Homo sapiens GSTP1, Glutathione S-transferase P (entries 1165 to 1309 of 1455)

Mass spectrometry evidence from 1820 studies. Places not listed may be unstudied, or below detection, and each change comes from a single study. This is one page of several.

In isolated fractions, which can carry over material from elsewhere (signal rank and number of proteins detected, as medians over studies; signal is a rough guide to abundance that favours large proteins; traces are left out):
• AMO-1 cells, cell surface — #390 of 2800 (2 studies, 78 to 700)
• AC16 cells, extracellular vesicles — #330 of 2000 (1 study)
• MDA-MB-231 cells, culture medium — #360 of 2300 (4 studies, 110 to 440)
• brain, extracellular matrix — #270 of 1200 (1 study)
• K562 cells, extracellular vesicles — #320 of 1700 (2 studies, 140 to 500)
• HEK293 cells, nucleus — #270 of 1200 (1 study)
• HEK293T cells, FUS droplets — #370 of 2400 (1 study)
• PANC-1 cells, extracellular vesicles — #390 of 2500 (1 study)
• endothelial cells, extracellular vesicles — #260 of 1100 (1 study)
• amniotic mesenchymal stem cells, culture medium — #250 of 970 (1 study)
• blood plasma, extracellular vesicles — #230 of 830 (3 studies, 140 to 560)
• cerebrospinal fluid, extracellular vesicles — #240 of 880 (2 studies, 140 to 340)
• Huh7 cells, polysomes — #270 of 1100 (1 study)
• RPE1 cells, DNA-protein cross-links — #380 of 2200 (1 study)
• HEK293 cells, extracellular vesicles — #220 of 770 (1 study)
• iPSC-derived cortical neurons, insoluble fraction — #460 of 3200 (1 study)
• 3D bone model, culture medium — #390 of 2300 (1 study)
• liver, S9 fraction — #240 of 850 (1 study)
• leukocyte- and platelet-rich fibrin, culture medium — #250 of 900 (1 study)
• H3255 cells, culture medium — #240 of 840 (1 study)
• U2OS cells, microtubule-enriched residue — #450 of 2800 (1 study)
• angular gyrus, sarkosyl-insoluble fraction — #730 of 7500 (1 study)
• Huh7 cells, cytoplasm — #660 of 5700 (1 study)
• AGS cells, extracellular vesicles (Homo sapiens with Helicobacter pylori) — #350 of 1600 (1 study)
• ASC52telo cells, extracellular vesicles — #540 of 3700 (1 study)
• 1411H cells, culture medium — #280 of 990 (1 study)
• K562 cells, mitochondria insoluble fraction — #460 of 2700 (1 study)
• HCT116 cells, nucleus — #570 of 4100 (2 studies, 270 to 880)
• keratinocytes, integrin adhesion complexes — #340 of 1500 (1 study)
• HEK293T cells, mitochondria — #500 of 2800 (2 studies, 440 to 550)
• HaCaT cells, cell surface — #310 of 1100 (1 study)
• cerebral cortex, synaptoneurosomes — #690 of 5400 (1 study)
• HL-60 cells, SMA-resistant membranes — #350 of 1400 (1 study)
• HEK293 cells, cytosol — #450 of 2200 (2 studies, 230 to 680)
• platelets, secretome — #430 of 1900 (1 study)
• IMR-90 cells, lysosomes — #370 of 1300 (1 study)
• MHCC97L cells, extracellular vesicles — #390 of 1500 (1 study)
• iPSC-derived cardiomyocytes, culture medium — #400 of 1500 (1 study)
• metastatic melanoma tissue, extracellular vesicles — #800 of 6000 (1 study)
• primary NK cells, extracellular vesicles — #430 of 1700 (1 study)
• HEK293T cells, extracellular vesicles — #530 of 2300 (4 studies, 370 to 740)
• HEK293F cells, nucleus — #790 of 5100 (1 study)
• HT-1197 cells, amyloid fraction — #440 of 1500 (1 study)
• fetal cortex cerebroids, insoluble extracellular matrix fraction — #570 of 2500 (1 study)
• K562 cells, mitochondria soluble fraction — #540 of 2200 (1 study)
• brain, sarkosyl-insoluble fraction — #580 of 2500 (1 study)
• kidney tubulointerstitium, extracellular matrix-enriched fraction — #460 of 1500 (1 study)
• Ewing sarcoma xenograft tumors, plasma membrane (Homo sapiens with Mus musculus) — #510 of 1800 (1 study)
• HCT116 cells, mitochondria — #620 of 2700 (1 study)
• HEK293 cells, mitochondria — #640 of 2900 (3 studies, 200 to 690)
• MCF7 cells, extracellular vesicles — #660 of 2600 (1 study)
• hippocampus, RIPA buffer extract — #830 of 4200 (1 study)
• MDA-MB-468 cells, culture medium — #650 of 2400 (1 study)
• plasma cells, cell surface — #790 of 3500 (1 study)
• HEK293 cells, polysome fractions 9-10 — #720 of 2900 (1 study)
• SK-N-AS cells, plasma membrane — #900 of 4400 (1 study)
• NCI-H358 cells in decellularized lung scaffold, extracellular matrix extract (Homo sapiens with Rattus norvegicus) — #760 of 3000 (1 study)
• HEK293T cells, lysosomes — #770 of 2700 (1 study)
• cerebral cortex, microvessels — #1200 of 6100 (1 study)
• rhabdomyosarcoma cells, membranes — #890 of 3300 (1 study)
• K562 cells, mitochondria — #870 of 3100 (1 study)
• RPE1 cells, chromatin — #1200 of 4600 (1 study)
• MDA-MB-231 cells, membranes — #1200 of 4300 (1 study)
• foreskin fibroblasts, nucleus — #1300 of 4500 (1 study)
• glioblastoma cells, mitochondria-associated membranes — #1800 of 7500 (1 study)
• HEK293T cells, microsomes — #1700 of 6400 (1 study)

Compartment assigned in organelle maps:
• cytosol — U2OS cells, NCI-H1975 cells, NCI-H727 cells, HEK293 cells, SGBS adipocytes, SGBS preadipocytes, THP-1 cells, iNeurons, HaCaT cells, CFBE41o- cells
• cytoplasm — MRC-5 cells, fibroblasts, liver, HCT116 cells

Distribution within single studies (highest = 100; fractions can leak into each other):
• PC-3 cells 100, RERF-LC-KJ cells 37, ABC-1 cells 8
• HBMEC/ciB cells plasma membrane 100, HBMEC/ciB cells crude membranes 95, hCMEC/D3 cells crude membranes 52, hCMEC/D3 cells plasma membrane 44
• HCC1187 cells 100, HCC1569 cells 89, HCC70 cells 75, BT-549 cells 45, down to MCF7 cells 14
• CAL-51 cells 100, HCC1143 cells 63, SUM149PT cells 57, HCC38 cells 55, down to T47D cells 10
• SUM185PE cells 100, HCC2157 cells 41, MDA-MB-231 cells 30, BT-549 cells 21, down to HCC1599 cells 10
• induced pluripotent stem cells 100, neural progenitor cells 69, cortical neurons 48
• embryoid bodies 100, embryonic stem cells 58, foreskin fibroblasts 51
• embryoid bodies 100, embryonic stem cells 79, foreskin fibroblasts 58
• Caki-1 cells 100, ACHN cells 95, ECRF24 cells 73, Caki-2 cells 1
• TOM-1 cells cell surface 100, RS4;11 cells cell surface 75, BV-173 cells cell surface 65, BEL-1 cells cell surface 55, down to EBV B lymphoblastoid cells cell surface 18
• KG-1a cells 100, ME-1 cells 80, MM1 cells 71, MM6 cells 65, down to HEL92.1.7 cells 16
• SK-MEL-1 cells 100, A375 cells 75, SH-4 cells 68, SK-MEL-3 cells 61, down to G-361 cells 41
• RPMI-8402 cells 100, MN-60 cells 91, MOLT-14 cells 77, ALL-SIL cells 70, down to MOLT-16 cells 22
• SU.86.86 cells 100, KYSE-270 cells 93, COR-L24 cells 64, TT cells 40
• embryonic stem cells 100, 2102Ep cells 88, foreskin fibroblasts 40
• dorsal subventricular zone 100, medial ganglionic eminence 87, lateral ganglionic eminence 78, cerebellar white matter 61, down to cerebral cortex 39
• Caco-2 cells membranes 100
• NUGC cells 100, MKN cells 65, HFE cells 25
• CAL-33 cells 100, Jurkat cells 47, HEK293T cells 24, SK-N-AS cells 12
• U2OS cells 100, RPE1 cells 68, HCT116 cells 53, HEK293T cells 49
• PLC/PRF/5 cells 100, HuH-6 cells 43, Huh7 cells 32, SNU-182 cells 19, down to HuH-1 cells 1
• NCI-H1975 cells 100, K562 cells 76, A431 cells 53, NCI-H2030 cells 40, down to MCF7 cells 1
• MM.1S cells extracellular vesicles 100, U266 cells extracellular vesicles 34, H929 cells extracellular vesicles 27
• SW1990 cells 100, HPAC cells 58, AsPC-1 cells 40, Panc 10.05 cells 37, down to MIA PaCa-2 cells 29
• Jurkat cells 100, GAMG cells 97, A549 cells 81, K562 cells 62, down to MCF7 cells 1
• PLC/PRF/5 cells 100, Huh-6 cells 43, Huh7 cells 32, SNU-182 cells 19, down to HuH-1 cells 1
• NCI-H23 cells culture medium 100, NCI-H1975 cells culture medium 87, NCI-H1437 cells culture medium 19
• SH-SY5Y cells 100, NLF cells 42
• fractions of blood plasma: extracellular vesicles 100, depleted of abundant proteins 14
• astrocytes 100, GIN28 cells 45, GIN8 cells 29, GIN31 cells 27
• CaOV3 cells 100, JHOC-5 cells 84, KURAMOCHI cells 61, IGROV1 cells 60, down to ES-2 cells 17
• fractions of neural stem cells: cytosol 100, whole 92, nucleus 25
• MCF10A cells 100, BT-549 cells 32, MDA-MB-231 cells 26
• fractions of aorta: whole extract 100, anion exchange late peak 54, heparin cation exchange peak 38
• fractions of MDA-MB-231 cells: large extracellular vesicles 100, blebbisomes 87, motile vesicles 72, small extracellular vesicles 42

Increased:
• actinomycin D + nutlin-3a vs untreated, in human A549 lung carcinoma cells (lysate): 2.2x (n=3)
• PR8 virus with NS1 F103/M106 infection vs mock, in human A549 cells: 1.5x (n=6)
• RTCB knockout vs non-targeting control, both pre-treated with interferon alpha, in human A549 lung adenocarcinoma cells pre-treated with interferon alpha: 1.5x (n=4)
• interferon alpha (500 U/mL, 16 h) vs untreated, in eGFP-expressing cells, in human A549 cells with doxycycline-induced expression of a V5-tagged protein: 2.6x (n=3)
• about 31-33 weeks vs about 20 weeks of gestation, in albumin-depleted amniotic fluid from pregnant women: 1.4x (n=7)
• EBV infection (4 days) vs uninfected, in primary B cells isolated from human peripheral blood and cultured: 1.4x (n=3)
• EBV infection (7 days) vs uninfected, in primary B cells isolated from human peripheral blood and cultured: 1.9x (n=3)
• EBV infection (14 days) vs uninfected, in primary B cells isolated from human peripheral blood and cultured: 1.9x (n=3)
• EBV infection (28 days) vs uninfected, in primary B cells isolated from human peripheral blood and cultured: 1.8x (n=3)
• 24 h after induction vs uninduced, both DMSO vehicle, in chromatin fraction of human BLaER1 cells: 2x (n=3)
• activated platelet-rich plasma vs platelet-poor plasma, in blood plasma fractions of elderly patients after depletion of abundant proteins: 16x (n=32)
• 7 days storage vs immediate processing, citrate tube, in large extracellular vesicles isolated from blood plasma of healthy adults: 2.7x (n=3)
• c9+FTLD-TDP vs healthy control, in brain tissue from human donors: 1.6x (n=10)
• 3D culture vs 2D culture, in human C3A hepatocellular carcinoma cells: 1.7x (n=3)
• SARS-CoV-2 infection (24 h) vs mock, in human Calu-3 cells: 2.2x (n=3)
• hESC-macrophage engraftment vs no macrophages, day 14, in engineered cardiac microtissues from human embryonic stem cell-derived cardiomyocytes and fibroblasts: 1.5x (n=9)
• 48 h after BCR stimulation vs before stimulation, in primary chronic lymphocytic leukemia B cells from peripheral blood of patients, cultured ex vivo: 1.9x (n=6)
• 96 h after BCR stimulation vs before stimulation, in primary chronic lymphocytic leukemia B cells from peripheral blood of patients, cultured ex vivo: 3x (n=6)
• covalent PIN1 inhibitor CL41 vs DMSO, in cultured human cells: 1.3x (n=2)
• leader vs follower subpopulation, in conditioned medium of human H1299 leader subpopulation cells vs conditioned medium of human H1299 follower subpopulation cells: 2x (n=4)
• P2 + P5 peptides vs untreated, in secreted proteins in serum-free culture supernatant of primary human dermal fibroblasts: quantified only in P2+P5 peptides (n=3)
• conversion into adipocyte-like cells vs non-converted fibroblasts, in normal human dermal fibroblasts cultured in vitro: 1.6x (n=6)
• embryoid body differentiation vs undifferentiated stem cells, in embryoid bodies differentiated from human H9 embryonic stem cells vs human H9 embryonic stem cells: 1.7x (n=3)
• neoplastic parenchyma vs histologically healthy acinar parenchyma, in microdissected parenchymal regions of pancreas from pancreatic ductal adenocarcinoma patients: 1.7x (n=9)
• V8 protease (24 h) vs vehicle control, in culture medium of human HaCaT keratinocytes: 1.6x (n=5)
• KRAS G12D vs wild-type KRAS expression, in human HEK293 Flp-In T-REx cells with tetracycline-induced KRAS-APEX2 fusion: 2x (n=3)
• COX6B1 knockout vs wild type, in human HEK293 cells: 1.8x (n=3)
• MG132 vs DMSO in cysteine-free medium, in human HEK293T cells: 1.6x (n=4)
• MLN4924 vs DMSO in cysteine-free medium, in human HEK293T cells: 1.5x (n=4)
• LYSET knockout vs wild type, in lysosomes purified from human HEK293T cells: 1.7x (n=3)
• venetoclax-azacitidine resistant subline vs parental, in human HL-60 acute myeloid leukemia cells: 1.6x (n=4)
• ionizing radiation-induced senescence vs proliferating cells, in human hTERT RPE-1 retinal pigment epithelial cells: 1.5x (n=4)
• 5 uM alpha-amanitin (24 h) vs DMSO control, in secretome (conditioned medium) of human Huh-7 cells: 1.3x (n=2)
• Zika virus infection vs mock, in empty-vector control cells, in human Huh7.5 hepatoma cells transduced with lentivirus: 1.9x (n=4)
• dengue virus 2 infection vs mock, in empty-vector control cells, in human Huh7.5 hepatoma cells transduced with lentivirus: 2x (n=5)
• pro-fibrotic conditions (no bFGF, higher seeding density) vs control (bFGF), in decellularized extracellular matrix deposited by iPSC-derived cardiac fibroblasts: 1.9x (n=3)
• day 7 of neuronal differentiation vs undifferentiated iPSCs, in human KOLF2.1J iPSCs differentiated into neurons in culture: 1.8x (n=5)
• day 10 of neuronal differentiation vs undifferentiated iPSCs, in human KOLF2.1J iPSCs differentiated into neurons in culture: 2.2x (n=5)
• day 14 of neuronal differentiation vs undifferentiated iPSCs, in human KOLF2.1J iPSCs differentiated into neurons in culture: 2.1x (n=5)
• day 21 of neuronal differentiation vs undifferentiated iPSCs, in human KOLF2.1J iPSCs differentiated into neurons in culture: 1.7x (n=5)
• day 28 of neuronal differentiation vs undifferentiated iPSCs, in human KOLF2.1J iPSCs differentiated into neurons in culture: 1.6x (n=5)
• day 3 vs day 0 of doxycycline-induced NGN3 differentiation, in human NGN3-inducible iPSC-derived neurons (NGN3m line) differentiated in culture: 1.5x (n=3)